# FH – Fumarate hydratase, mitochondrial, Sus scrofa [P10173]

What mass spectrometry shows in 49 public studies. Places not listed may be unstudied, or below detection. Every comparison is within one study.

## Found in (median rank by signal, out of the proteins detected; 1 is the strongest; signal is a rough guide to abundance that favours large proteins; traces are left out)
- left ventricle — rank 39 of 5000 (1 study)
- right ventricle — rank 41 of 5000 (1 study)
- left atrium — rank 60 of 5200 (1 study)
- right atrium — rank 67 of 5200 (1 study)
- anterior pituitary cells — rank 110 of 6400 (1 study)
- kidney — rank 100 of 3300 (1 study)
- heart — rank 69 of 1400 (1 study)
- heart left ventricle — rank 100 of 2400 (2 studies, 96 to 100)
- breast — rank 130 of 2200 (1 study)
- liver — rank 190 of 3700 (2 studies, 170 to 210)
- retina — rank 82 of 630 (2 studies, 73 to 91)
- heart — rank 150 of 1700 (3 studies, 100 to 230)
- pancreatic ductal organoids — rank 360 of 8300 (1 study)
- skeletal muscle (thigh) — rank 160 of 1700 (1 study)
- cerebral cortex — rank 270 of 4600 (1 study)
- stomach pylorus — rank 240 of 3000 (1 study)
- skeletal muscle (upper arm) — rank 170 of 1600 (1 study)
- skeletal muscle — rank 190 of 1800 (4 studies, 140 to 200)
- granulosa cells — rank 290 of 3700 (2 studies, 280 to 310)
- endometrium — rank 350 of 5100 (1 study)
- distal colon — rank 290 of 3200 (1 study)
- triceps brachii muscle — rank 160 of 950 (1 study)
- IPEC-J2 cells — rank 250 of 2000 (1 study)
- biceps femoris muscle — rank 160 of 910 (1 study)
- longissimus dorsi muscle — rank 400 of 5100 (1 study)
- caudate nucleus — rank 430 of 5100 (1 study)
- jejunum — rank 220 of 1300 (1 study)
- monocyte-derived macrophages (Sus scrofa with Suid alphaherpesvirus 1) — rank 87 of 200 (1 study)
- monocyte-derived macrophages — rank 82 of 170 (1 study)
- peripheral blood mononuclear cells — rank 340 of 2800 (1 study)
- vocal fold — rank 260 of 1600 (1 study)
- jejunum (Sus scrofa domesticus with Porcine epidemic diarrhea virus) — rank 250 of 1300 (1 study)
- IPEC-J2 cells (Sus scrofa with Salmonella enterica) — rank 340 of 2100 (1 study)
- WSL cells — rank 490 of 3300 (2 studies, 390 to 590)
- duodenum — rank 510 of 3500 (1 study)
- lung — rank 590 of 4600 (1 study)
- cecum — rank 520 of 3500 (1 study)
- sperm — rank 360 of 1700 (1 study)
- liver — rank 350 of 1500 (1 study)
- jejunum — rank 540 of 3500 (1 study)
- ileum — rank 530 of 3300 (1 study)
- bladder urothelium — rank 210 of 490 (1 study)
- pancreas — rank 790 of 6500 (2 studies, 620 to 960)
- proximal colon — rank 600 of 3500 (1 study)
- monocyte-derived macrophages (Sus scrofa with African swine fever virus) — rank 220 of 420 (2 studies, 100 to 340)
- WSL-R cells — rank 220 of 390 (1 study)
- lung lower lobe — rank 640 of 3200 (1 study)
- glomerulus — rank 420 of 1400 (1 study)
- lung upper lobe — rank 640 of 2900 (1 study)
- skeletal muscle — rank 340 of 780 (1 study)
- adenohypophysis — rank 630 of 2600 (1 study)
- stomach fundus — rank 620 of 2400 (1 study)
- airway leukocytes — rank 630 of 2400 (1 study)
- lung — rank 870 of 4200 (2 studies, 780 to 960)
- sperm — rank 570 of 1800 (1 study)
- muscle satellite cells — rank 770 of 2700 (1 study)
- fermented sausage (Sus scrofa with Lactococcus lactis) — rank 690 of 1900 (1 study)
- artery — rank 980 of 2100 (1 study)
- oocytes — rank 930 of 1700 (1 study)

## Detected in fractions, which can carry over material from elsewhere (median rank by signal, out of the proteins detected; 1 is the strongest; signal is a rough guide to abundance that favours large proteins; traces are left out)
- liver, microsomes — rank 110 of 1600 (1 study)
- blood serum, depleted of abundant proteins — rank 70 of 390 (1 study)
- kidney, cytosol — rank 190 of 1600 (1 study)
- liver, cytosol — rank 240 of 1300 (1 study)
- liver, microsomes — rank 520 of 1800 (1 study)

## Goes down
- liver microsomes of Göttingen minipigs; gestational day 108 vs adult: 2× (n=4)
- skeletal muscle of domestic pigs; DMD exon 52 deletion vs wild type, younger than 1 week: 1.6× (n=4)
- skeletal muscle (tibialis cranialis) of 3.5-month-old pigs; Duchenne muscular dystrophy model (DMD exon 52 deletion) vs wild type: 1.9× (n=3)